**Pcyt1b, Choline-phosphate cytidylyltransferase B, Mus musculus**

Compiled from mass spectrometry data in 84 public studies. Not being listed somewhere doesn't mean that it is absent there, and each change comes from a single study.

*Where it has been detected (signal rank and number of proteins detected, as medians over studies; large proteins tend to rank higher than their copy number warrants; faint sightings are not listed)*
CGR8 cells	#1400 of 6000 (1 study)
primary neurons	#1900 of 9200 (1 study)
cortical neurons	#2100 of 6000 (5 studies, 1600 to 3400)
dentate gyrus	#2000 of 4700 (1 study)
cortical neurons (Mus musculus with West Nile virus)	#2300 of 4800 (1 study)
embryonic stem cells	#2400 of 5600 (13 studies, middle half 2300 to 3200)
cortico-hippocampal neurons	#2000 of 3800 (1 study)
embryonic cerebral cortex	#3000 of 6200 (2 studies, 2300 to 3600)
oocytes	#2300 of 3800 (2 studies, 2200 to 2400)
late 2-cell embryo	#2800 of 5200 (2 studies, 2500 to 3000)
midbrain	#2800 of 5100 (1 study)
cultured hippocampal neurons	#2700 of 4400 (1 study)
thalamus	#3900 of 8800 (1 study)
MII oocytes	#3000 of 5200 (2 studies, 2500 to 3500)
brain	#3600 of 7200 (12 studies, middle half 3100 to 4200)
late 1-cell embryo	#3100 of 5200 (2 studies)
neocortex	#3100 of 5100 (1 study)
forebrain excitatory neurons	#3000 of 4700 (1 study)
cerebral cortex	#3700 of 7000 (5 studies, 2500 to 4700)
pluripotent stem cells	#3700 of 7000 (1 study)
sciatic nerve	#3800 of 7200 (3 studies, 3600 to 4900)
embryonic fibroblasts	#3900 of 7300 (4 studies, 2300 to 5100)
lung fibroblasts	#3900 of 7100 (1 study)
hypothalamus	#3200 of 4800 (2 studies, 2200 to 4200)
dorsal root ganglion	#4400 of 8800 (2 studies, 4000 to 4800)
mast cells	#3800 of 6600 (1 study)
colon (Mus musculus with Citrobacter rodentium)	#3200 of 4700 (1 study)
pancreatic islets	#4500 of 8500 (2 studies, 3700 to 5200)
hippocampus	#4100 of 6700 (8 studies, middle half 3400 to 4400)
cortex	#4300 of 6700 (1 study)
striatum	#4200 of 6100 (4 studies, 3100 to 5100)
embryo head	#4800 of 7400 (1 study)
hippocampal neurons	#5100 of 8000 (1 study)

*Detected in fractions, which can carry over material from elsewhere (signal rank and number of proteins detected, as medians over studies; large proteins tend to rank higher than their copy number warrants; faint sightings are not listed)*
brain and spinal cord, myelin	#650 of 4400 (1 study)
cerebral cortex, cytosol	#1800 of 8200 (1 study)
hippocampus, cytosol	#2000 of 7800 (1 study)

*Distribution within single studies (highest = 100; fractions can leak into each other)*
MII oocytes 100, 4-cell embryo 78, 8-cell embryo 76, late 1-cell embryo 74, down to morula 46
fractions of neural stem cells: cytosol 100, whole 46, nucleus 2
fractions of 4T1 cells: 2800 g pellet 100, large extracellular vesicles 72, motile vesicles 45, blebbisomes 43, down to small extracellular vesicles 40

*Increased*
mitochondria isolated from liver of adult C3H/HeJ mice | DEN-induced tumor vs saline-treated liver | 3.8-fold (n=8)

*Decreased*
cytoplasmic fraction of bone marrow cells from INR leukemic mice co-cultured with bone marrow endothelial cells | Compound 27 Elovl1 inhibitor (5 days) vs vehicle | 1.8-fold (n=3)
brain of C57BL/6J mice | 4 weeks vs 1 week of age | 1.7-fold (n=9)
mouse embryonic stem cells (E14TG2a) differentiated towards epiblast-like cells | 72 h of epiblast-like cell induction vs untreated | 2-fold (n=4)
female 1.8 XX mouse embryonic stem cells | XO vs XX wild type | 2-fold (n=6)

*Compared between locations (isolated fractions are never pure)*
extracellular vesicles from mouse 4T1 breast cancer cells | MoVes vs large EVs | 1.8-fold lower (n=3)
Mus musculus | GFP-positive interneurons vs GFP-negative cells, both sham | 2.6-fold higher (n=6)
mouse neural stem cells | nucleus vs whole cell input | 23-fold lower (n=4)
mouse neural stem cells | nucleus vs cytosol | 50-fold lower (n=4)

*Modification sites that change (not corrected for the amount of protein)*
S233 phosphorylation (Q811Q9): mouse embryonic stem cells grown in SILAC medium | etoposide (0.5 µM, 4 h) vs untreated | 1.8-fold lower (n=2)
S315 phosphorylation (Q811Q9): mouse Ba/F3 pro-B cells expressing JAK2 | JAK2 V617F vs wild-type JAK2, both untreated | 5.3-fold higher (n=4)
S315 phosphorylation (Q811Q9): mouse Ba/F3 pro-B cells expressing JAK2 V617F | Ybx1 shRNA knockdown vs non-targeting shRNA | 1.6-fold higher (n=4)
S315 phosphorylation (Q811Q9): Erk1-knockout, Erk2-null mouse embryonic stem cells expressing analogue-sensitive Erk2 Q103A and inducible cRAF-ErT2 | 4OHT induction of cRAF-ErT2 (2 h) vs non-induced, both with DMSO | 1.4-fold lower (n=3)
S315 and/or S319 phosphorylation (Q811Q9): quiescent primary lung fibroblasts from mice, grown to confluence in culture | 32 °C vs 37 °C, both in 350 mOsm/l medium | 1.7-fold higher (n=2)
S319 phosphorylation (Q811Q9): mouse Ba/F3 pro-B cells expressing JAK2 | JAK2 V617F vs wild-type JAK2, both untreated | 4-fold higher (n=4)
S319 phosphorylation (Q811Q9): mouse Ba/F3 pro-B cells expressing JAK2 V617F | Ybx1 shRNA knockdown vs non-targeting shRNA | 1.7-fold higher (n=4)
S327 phosphorylation (Q811Q9): Erk1-knockout, Erk2-null mouse embryonic stem cells expressing analogue-sensitive Erk2 Q103A and inducible cRAF-ErT2 | 1-NM-PP1 vs DMSO pretreatment, both with 4OHT induction | 1.8-fold higher (n=3)
S346 phosphorylation (Q811Q9): mouse Ba/F3 pro-B cells expressing JAK2 | JAK2 V617F vs wild-type JAK2, both untreated | 5.4-fold higher (n=4)
S346 phosphorylation (Q811Q9): mouse Ba/F3 pro-B cells expressing JAK2 | EPO vs untreated, wild-type JAK2 | quantified only in WT untreated (n=4)
S350 phosphorylation (Q811Q9): mouse Ba/F3 pro-B cells expressing JAK2 | JAK2 V617F vs wild-type JAK2, both untreated | quantified only in WT untreated (n=4)
S350 phosphorylation (Q811Q9): mouse Ba/F3 pro-B cells expressing JAK2 | EPO vs untreated, wild-type JAK2 | quantified only in WT untreated (n=4)
S360 phosphorylation (Q811Q9): Erk1-knockout, Erk2-null mouse embryonic stem cells expressing analogue-sensitive Erk2 Q103A and inducible cRAF-ErT2 | 4OHT induction of cRAF-ErT2 (2 h) vs non-induced, both with DMSO | 1.6-fold lower (n=3)
S362 phosphorylation (Q811Q9): Erk1-knockout, Erk2-null mouse embryonic stem cells expressing analogue-sensitive Erk2 Q103A and inducible cRAF-ErT2 | 4OHT induction of cRAF-ErT2 (2 h) vs non-induced, both with DMSO | 1.5-fold lower (n=3)